**Mus musculus Csmd2 – CUB and Sushi multiple domains 2**

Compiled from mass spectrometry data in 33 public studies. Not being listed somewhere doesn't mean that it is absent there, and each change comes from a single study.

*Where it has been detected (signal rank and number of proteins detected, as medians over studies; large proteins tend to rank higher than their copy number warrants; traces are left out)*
- dentate gyrus | rank 450 of 4700 (1 study)
- brain endothelial cells | rank 1800 of 5500 (1 study)
- prefrontal cortex | rank 2300 of 5600 (4 studies, 1900 to 3300)
- cerebrospinal fluid | rank 1500 of 2200 (1 study)
- cortex | rank 2800 of 6700 (1 study)
- cerebral cortex | rank 3200 of 7200 (3 studies, 1900 to 4900)
- thalamus | rank 3600 of 8800 (1 study)
- hippocampus | rank 3300 of 6800 (8 studies, middle half 2300 to 4000)
- hippocampal neurons | rank 4100 of 8000 (1 study)
- brain | rank 3800 of 6300 (10 studies, middle half 2000 to 4100)
- hypothalamus | rank 4000 of 6300 (1 study)
- primary neurons | rank 5300 of 9200 (1 study)
- cortical neurons | rank 4800 of 6900 (1 study)
- liver | rank 6100 of 11000 (1 study)
- kidney | rank 6400 of 11000 (1 study)

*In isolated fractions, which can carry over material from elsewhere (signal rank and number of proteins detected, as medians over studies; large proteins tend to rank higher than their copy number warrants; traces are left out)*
- cerebral cortex, synaptoneurosomes | rank 1600 of 8600 (1 study)

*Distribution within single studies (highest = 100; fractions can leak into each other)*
- brain 100, liver 44, kidney 38

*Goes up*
- pexidartinib (PLX3397) microglia depletion vs untreated control — cerebrospinal fluid of 3-month-old C57BL/6J mice — 2.5x (n=9)
- E15.5 vs E14 — neocortex lysate of CD-1 mice — quantified only in E15.5 (n=3)
- P0 vs E17 — neocortex lysate of CD-1 mice — 2.2x (n=3)
- E17 vs E15.5 — polysome fraction from neocortex of CD-1 mice — 4.3x (n=3)

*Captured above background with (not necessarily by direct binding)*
- anti-IgLON5 antibody-induced IgLON5 cluster proximity labeling vs control IgG labeling — primary hippocampal neurons from wild-type neonatal mice cultured to DIV12, biotinylated by antibody-guided proximity labeling — 2.6x (n=4)

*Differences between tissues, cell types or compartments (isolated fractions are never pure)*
- kidney vs brain — Mus musculus — 2.7x lower (n=2)
- liver vs brain — Mus musculus — 2.3x lower (n=2)